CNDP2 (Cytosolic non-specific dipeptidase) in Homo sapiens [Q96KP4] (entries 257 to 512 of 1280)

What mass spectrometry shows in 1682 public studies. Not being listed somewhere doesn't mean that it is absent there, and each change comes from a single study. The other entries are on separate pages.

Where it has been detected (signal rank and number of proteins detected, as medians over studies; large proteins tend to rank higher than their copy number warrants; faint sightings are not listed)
- epithelium overlying fibroblastic foci | rank 270 of 2500 (1 study)
- oral squamous cell carcinoma | rank 360 of 4600 (1 study)
- embryonic stem cells | rank 460 of 7100 (6 studies, 280 to 760)
- temporal cortex | rank 380 of 4800 (2 studies, 360 to 390)
- N/TERT keratinocytes | rank 370 of 4700 (1 study)
- T47D cells | rank 360 of 4300 (8 studies, middle half 260 to 420)
- glioblastoma | rank 320 of 3400 (8 studies, middle half 180 to 580)
- bone marrow plasma cells | rank 390 of 4900 (2 studies, 300 to 470)
- HGEK-16 gingival keratinocytes (Homo sapiens with Aggregatibacter aphrophilus with Aggregatibacter actinomycetemcomitans) | rank 320 of 3300 (1 study)
- SaOS-2 cells | rank 410 of 5400 (2 studies, 370 to 440)
- cerebral organoids | rank 410 of 5400 (9 studies, middle half 310 to 550)
- MV4-11 cells | rank 440 of 6300 (6 studies, 280 to 880)
- parietal cortex | rank 340 of 3700 (1 study)
- cartilage chondrocytes | rank 310 of 3100 (1 study)
- epiretinal membrane | rank 190 of 1200 (1 study)
- HGEK-16 gingival keratinocytes (Homo sapiens with Aggregatibacter actinomycetemcomitans) | rank 320 of 3300 (1 study)
- head and neck squamous cell carcinoma tumor | rank 540 of 9200 (1 study)
- iPSC-derived neural cells | rank 510 of 8300 (1 study)
- SNU-C5 cells | rank 500 of 8000 (1 study)
- NCI-H660 cells | rank 550 of 9500 (1 study)
- cerebellar cortex | rank 190 of 1100 (2 studies, 150 to 230)
- lens | rank 170 of 880 (2 studies, 140 to 200)
- LX-2 cells | rank 490 of 7300 (2 studies, 400 to 580)
- prostate cancer cells | rank 480 of 7100 (3 studies, 360 to 3800)
- jejunal enteroids | rank 470 of 6700 (1 study)
- SD-1 cells | rank 440 of 5700 (1 study)
- monocytes | rank 310 of 2900 (4 studies, 260 to 380)
- RCC4 cells | rank 460 of 6300 (1 study)
- cerebellar white matter | rank 170 of 890 (1 study)
- NCI-H1568 cells | rank 500 of 7200 (1 study)
- neuroepithelial stem cells | rank 330 of 3200 (1 study)
- kidney organoids | rank 360 of 3800 (2 studies, 330 to 400)
- proximal tubular epithelial cells | rank 470 of 6400 (1 study)
- decidua | rank 260 of 1900 (1 study)
- Mast97 cells | rank 550 of 8700 (1 study)
- liver sinusoidal endothelial cells | rank 490 of 6800 (1 study)
- granulosa cells | rank 380 of 4000 (4 studies, 260 to 530)
- monocytes (Homo sapiens with Zika virus) | rank 320 of 2800 (1 study)
- LS174T cells | rank 410 of 4700 (2 studies, 280 to 540)
- colon cancer cells | rank 470 of 6100 (1 study)
- DLD-1 cells | rank 370 of 3800 (9 studies, middle half 350 to 480)
- HGEK-16 gingival keratinocytes | rank 330 of 3100 (1 study)
- JHOC-5 cells | rank 500 of 6900 (2 studies, 260 to 740)
- WM239A cells | rank 510 of 7200 (1 study)
- feces | rank 150 of 610 (1 study)
- HFFF-TERT fibroblasts (Homo sapiens with human cytomegalovirus) | rank 460 of 5800 (1 study)
- tonsil | rank 360 of 3600 (2 studies, 320 to 400)
- HPAF-II cells | rank 320 of 2700 (3 studies, 240 to 600)
- NCI-H1975 cells | rank 450 of 5500 (2 studies, 280 to 620)
- NT2-D1 cells | rank 420 of 4800 (1 study)
- mitral valve | rank 330 of 3000 (1 study)
- SK-N-SH cells (Homo sapiens with Severe acute respiratory syndrome coronavirus 2) | rank 420 of 4600 (1 study)
- skin organoid epidermis | rank 520 of 7100 (1 study)
- platelets | rank 340 of 3100 (7 studies, 240 to 690)
- rectal cancer | rank 390 of 4000 (1 study)
- entorhinal cortex | rank 430 of 4800 (1 study)
- giant cell tumor of bone cells | rank 520 of 7000 (1 study)
- skin-derived mast cells | rank 400 of 4100 (1 study)
- iPSC-derived myoblasts | rank 470 of 5700 (1 study)
- umbilical cord blood | rank 300 of 2200 (1 study)
- SKOV3-IP1 cells | rank 500 of 6300 (1 study)
- urothelial tumor cells | rank 390 of 3700 (1 study)
- pancreatic ductal adenocarcinoma xenograft (Homo sapiens with Mus musculus) | rank 340 of 2800 (1 study)
- bladder cancer cell lines | rank 450 of 4900 (1 study)
- CA1 region of hippocampus | rank 470 of 5300 (1 study)
- oral squamous cell carcinoma tissue | rank 260 of 1700 (1 study)
- Ewing sarcoma xenograft tumors (Homo sapiens with Mus musculus) | rank 480 of 5600 (1 study)
- KCNR cells | rank 600 of 8700 (1 study)
- aortic valve | rank 400 of 3800 (1 study)
- sensorimotor cortex | rank 370 of 3200 (1 study)
- AsPC-1 cells | rank 410 of 4000 (3 studies, 360 to 490)
- CD3+ T cells | rank 360 of 3100 (1 study)
- ReN-derived astrocytes | rank 310 of 2300 (1 study)
- breast lobules | rank 200 of 900 (1 study)
- HUVEC-CS cells | rank 500 of 5900 (1 study)
- amygdala | rank 270 of 1700 (1 study)
- HK-2 cells (Homo sapiens with Severe acute respiratory syndrome coronavirus 2) | rank 430 of 4300 (1 study)
- nasal secretions | rank 240 of 1400 (1 study)
- SIG-M5 cells | rank 500 of 5800 (1 study)
- transplanted colon organoids | rank 450 of 4700 (1 study)
- intervertebral disc (Homo sapiens with Mycobacterium tuberculosis) | rank 240 of 1400 (1 study)
- iPSC-derived astrocytes (Homo sapiens with JC polyomavirus) | rank 570 of 7600 (1 study)
- liver endothelial cells | rank 610 of 8400 (1 study)
- pancreatic tumor stroma | rank 290 of 1900 (1 study)
- liver spheroids | rank 400 of 3700 (2 studies, 310 to 490)
- distal colon | rank 260 of 1600 (1 study)
- U1 cells (Homo sapiens with Human immunodeficiency virus 1) | rank 530 of 6400 (1 study)
- Tig120 fibroblasts | rank 390 of 3500 (1 study)
- hippocampal graft (Homo sapiens with Mus musculus) | rank 580 of 7600 (1 study)
- Jurkat cells | rank 500 of 5600 (19 studies, middle half 440 to 590)
- CD34+ hematopoietic stem/progenitor cells | rank 560 of 7000 (1 study)
- iPSC-derived dopaminergic neurons | rank 620 of 8800 (1 study)
- skin tumor | rank 400 of 3500 (2 studies, 170 to 620)
- proximal colon | rank 260 of 1600 (1 study)
- iPSC-derived cardiomyocytes | rank 450 of 4600 (8 studies, middle half 370 to 610)
- BLM cells | rank 590 of 7700 (1 study)
- conventional CD4+ T cells | rank 370 of 3000 (1 study)
- perirhinal cortex | rank 470 of 4900 (1 study)
- CD8+ T cell clones | rank 360 of 2800 (1 study)
- H441 cells | rank 580 of 7600 (3 studies, 510 to 1400)
- NCI-H929 cells | rank 620 of 8500 (1 study)
- HepG2 cells | rank 520 of 5800 (21 studies, middle half 460 to 930)
- cardiac endothelial cells | rank 620 of 8400 (1 study)
- articular chondrocytes | rank 580 of 7200 (1 study)
- OKF6/TERT1 cells | rank 440 of 4100 (1 study)
- skull bone marrow | rank 450 of 4300 (1 study)
- brain organoids (Homo sapiens with Oropouche virus) | rank 490 of 5200 (1 study)
- MOLT-4 cells | rank 510 of 5600 (2 studies, 360 to 650)
- lung microvascular endothelial cells | rank 460 of 4600 (1 study)
- monocyte-derived dendritic cells | rank 320 of 2100 (1 study)
- dermal microvascular endothelial cells | rank 560 of 6700 (2 studies, 440 to 690)
- NT2 cells | rank 540 of 6100 (2 studies, 500 to 580)
- ventricular zone | rank 350 of 2600 (1 study)
- UM-UC-3 cells | rank 440 of 4100 (2 studies, 440 to 450)
- lung endothelial cells | rank 640 of 8500 (1 study)
- seminal vesicle | rank 300 of 1800 (1 study)
- subplate | rank 200 of 830 (1 study)
- activated CD4+ T cells | rank 410 of 3400 (1 study)
- low-grade serous ovarian carcinoma cell lines | rank 520 of 5500 (1 study)
- acute myeloid leukemia cells | rank 460 of 4300 (1 study)
- Ramos cells | rank 470 of 4500 (5 studies, 410 to 1500)
- Panc 10.05 cells | rank 520 of 5500 (1 study)
- Burkitt lymphoma tumor | rank 490 of 4900 (1 study)
- iPSC-derived cardiac cells | rank 590 of 6800 (1 study)
- heart left ventricle | rank 390 of 3100 (5 studies, 370 to 820)
- MRC-5 cells (Homo sapiens with Simian adenovirus Y25 with Severe acute respiratory syndrome coronavirus 2) | rank 550 of 5900 (1 study)
- iPSC-derived podocytes | rank 420 of 3400 (1 study)
- uterine fluid | rank 350 of 2400 (1 study)
- PSN1 cells | rank 680 of 8900 (1 study)
- MFM223 and MDA-MB-231 cells | rank 600 of 6900 (1 study)
- SET-2 cells | rank 550 of 5900 (1 study)
- melanoma tumor | rank 370 of 2700 (1 study)
- CD8+ CAR-T cells | rank 570 of 6400 (1 study)
- T24 cells | rank 480 of 4400 (4 studies, 190 to 1300)
- A431 cells | rank 560 of 6200 (4 studies, 380 to 2000)
- mesangial cells | rank 600 of 6800 (1 study)
- stem cell-derived cardiomyocyte aggregates | rank 450 of 4000 (1 study)
- lung alveoli | rank 300 of 1700 (1 study)
- hepatic progenitor cells | rank 420 of 3400 (1 study)
- A549 cells (Homo sapiens with Influenza A virus) | rank 610 of 7100 (4 studies, 520 to 1400)
- Caki-1 cells | rank 340 of 2200 (3 studies, 120 to 550)
- endothelial colony forming cells | rank 660 of 8300 (1 study)
- NCI-H2030 cells | rank 540 of 5600 (2 studies, 500 to 590)
- pericytes | rank 590 of 6500 (1 study)
- MDA-MB-468 cells | rank 540 of 5600 (5 studies, 450 to 960)
- iPSC-derived midbrain dopaminergic neurons | rank 600 of 6800 (2 studies, 530 to 670)
- SK-OV-3 cells | rank 460 of 3900 (5 studies, 360 to 620)
- dental pulp stem cells | rank 480 of 4400 (1 study)
- blood outgrowth endothelial cells | rank 670 of 8300 (1 study)
- mammary gland | rank 230 of 950 (1 study)
- HEL cells | rank 540 of 5500 (1 study)
- CHME3 cells | rank 450 of 3800 (1 study)
- left ventricle | rank 520 of 5000 (5 studies, 430 to 960)
- brain endothelial cells | rank 680 of 8500 (1 study)
- U937 cells | rank 540 of 5400 (6 studies, 490 to 760)
- soleus muscle | rank 510 of 4700 (2 studies, 450 to 560)
- Hs68 cells | rank 250 of 1200 (1 study)
- pluripotent stem cell-derived neurons | rank 480 of 4100 (1 study)
- MRC-5 cells | rank 510 of 4700 (2 studies, 490 to 540)
- A549-hACE2 cells | rank 610 of 6700 (1 study)
- HL-60 cells | rank 510 of 4600 (6 studies, 220 to 530)
- 92-1 cells | rank 410 of 2900 (1 study)
- A549-hACE2 cells (Homo sapiens with Severe acute respiratory syndrome coronavirus 2) | rank 610 of 6700 (1 study)
- spinal cord | rank 220 of 820 (1 study)
- pancreatic neuroendocrine neoplasm | rank 630 of 7000 (1 study)
- embryoid bodies | rank 640 of 7200 (1 study)
- kidney endothelial cells | rank 690 of 8500 (1 study)
- dorsal subventricular zone | rank 210 of 770 (1 study)
- ascending colon | rank 360 of 2300 (1 study)
- medial ganglionic eminence | rank 210 of 760 (1 study)
- right atrium | rank 550 of 5200 (2 studies, 540 to 560)
- HBEC3-KT cells | rank 520 of 4600 (1 study)
- PANC-1 and stellate cell co-culture | rank 360 of 2200 (1 study)
- BT-20 cells | rank 590 of 6000 (2 studies, 430 to 750)
- endothelial cells | rank 390 of 2700 (2 studies, 390 to 400)
- WM-266-4 cells | rank 380 of 2500 (1 study)
- neural progenitor cells | rank 580 of 5700 (5 studies, 330 to 790)
- OSU-CLL cells | rank 220 of 840 (1 study)
- KG-1 cells | rank 600 of 6000 (1 study)
- midbrain organoids | rank 510 of 4400 (2 studies, 290 to 720)
- cancer-associated fibroblasts | rank 630 of 6700 (2 studies, 510 to 750)
- left atrium | rank 560 of 5300 (1 study)
- SGBS preadipocytes | rank 390 of 2600 (1 study)
- testis | rank 480 of 3900 (2 studies, 440 to 520)
- A2780 cells | rank 610 of 6100 (4 studies, 400 to 840)
- A549 cells (Homo sapiens with Influenza B virus) | rank 570 of 5300 (1 study)
- dermal interstitial fluid | rank 280 of 1300 (1 study)
- regulatory T cells | rank 430 of 3100 (1 study)
- striatum | rank 230 of 840 (1 study)
- triple-negative breast cancer cells | rank 370 of 2300 (1 study)
- HepaRG cells | rank 370 of 2200 (3 studies, 290 to 400)
- nasal mucosa | rank 390 of 2400 (2 studies, 230 to 540)
- ChiPS4 cells | rank 490 of 3900 (1 study)
- peripheral nerve | rank 170 of 450 (1 study)
- HFFF-TERT fibroblasts | rank 650 of 6900 (2 studies, 580 to 730)
- brain microvascular endothelial cells | rank 550 of 4900 (5 studies, 360 to 600)
- teratoma | rank 460 of 3400 (1 study)
- HEL92.1.7 cells | rank 600 of 5800 (1 study)
- HAP1 cells | rank 660 of 7000 (12 studies, middle half 590 to 770)
- alveoli | rank 300 of 1400 (1 study)
- HT-29 cells | rank 670 of 7100 (6 studies, 330 to 2000)
- sonicate fluid | rank 340 of 1900 (2 studies, 300 to 390)
- skin | rank 450 of 3200 (12 studies, middle half 340 to 690)
- keratinocytes | rank 510 of 4100 (6 studies, 230 to 860)
- ERα-CALUX cells | rank 550 of 4700 (1 study)
- NUGC cells | rank 380 of 2200 (1 study)
- CD8+ T cells | rank 390 of 2400 (4 studies, 210 to 470)
- iPSC-derived endothelial cells | rank 660 of 6700 (1 study)
- RPE1 cells | rank 440 of 3000 (5 studies, 270 to 820)
- embryo | rank 280 of 1200 (1 study)
- A549 cells | rank 630 of 6200 (33 studies, middle half 520 to 770)
- bone marrow mesenchymal stem cells | rank 510 of 4000 (3 studies, 370 to 900)
- SEM cells | rank 730 of 8100 (1 study)
- aortic endothelial cells | rank 630 of 6100 (2 studies, 600 to 670)
- CD4+ T cells | rank 580 of 5200 (4 studies, 230 to 2700)
- HepAD38 cells | rank 540 of 4400 (1 study)
- vertebra | rank 620 of 5700 (1 study)
- LM2 cells | rank 700 of 7400 (1 study)
- NCH82 cells | rank 420 of 2600 (1 study)
- RKO cells | rank 600 of 5200 (9 studies, middle half 460 to 670)
- synovial fibroblasts | rank 640 of 6000 (1 study)
- olfactory mucosa | rank 480 of 3300 (1 study)
- epithelial cells | rank 440 of 2900 (1 study)
- A549 cells (Homo sapiens with Severe acute respiratory syndrome coronavirus 2) | rank 530 of 4100 (4 studies, 320 to 770)
- LOUCY cells | rank 500 of 3600 (1 study)
- double-positive cells | rank 640 of 5800 (1 study)
- lateral ganglionic eminence | rank 230 of 770 (1 study)
- paraganglioma | rank 490 of 3500 (1 study)
- gastric cancer cell lines | rank 730 of 7500 (1 study)
- CD4+ CAR-T cells | rank 600 of 5100 (1 study)
- iPSC-derived astrocytes | rank 690 of 6800 (4 studies, 440 to 2100)
- GAMG cells | rank 700 of 7000 (2 studies, 460 to 940)
- HPB-ALL cells | rank 480 of 3200 (1 study)
- THP-1 cells (Homo sapiens with Mycobacterium marinum) | rank 470 of 3100 (1 study)
- PLB-985 cells | rank 650 of 5900 (1 study)
- gingival crevicular fluid (Homo sapiens with microbial community) | rank 420 of 2500 (1 study)
- sural nerve | rank 260 of 920 (1 study)
- A549 cells (Homo sapiens with Simian adenovirus Y25 with Severe acute respiratory syndrome coronavirus 2) | rank 680 of 6400 (1 study)
- urine | rank 360 of 1700 (8 studies, middle half 280 to 490)
- iPSC-derived neural stem cells (Homo sapiens with Zika virus) | rank 330 of 1500 (1 study)
- myocardium | rank 450 of 2800 (1 study)
- blood platelets | rank 370 of 1900 (3 studies, 330 to 460)
- adrenal gland | rank 680 of 6300 (3 studies, 630 to 800)
- HUVEC | rank 660 of 6000 (7 studies, 420 to 740)
- BJ-5ta cells | rank 680 of 6400 (1 study)
- Calu-3 cells | rank 740 of 7400 (2 studies, 200 to 1300)
- OCI-AML5 cells | rank 660 of 5900 (1 study)
- HFFF-TERT fibroblasts (Homo sapiens with Vaccinia virus) | rank 710 of 6900 (2 studies, 620 to 800)
- dental pulp | rank 250 of 870 (1 study)
- neurons | rank 650 of 5800 (1 study)
- hTERT RPE-1 cells | rank 730 of 7100 (3 studies, 580 to 880)
- UT-7 cells | rank 660 of 5900 (1 study)
- DAOY cells | rank 670 of 5900 (2 studies, 620 to 710)
- trophectoderm stem cells | rank 480 of 3000 (1 study)
- KM12C cells | rank 710 of 6800 (1 study)
- esophagus | rank 460 of 2800 (6 studies, 250 to 850)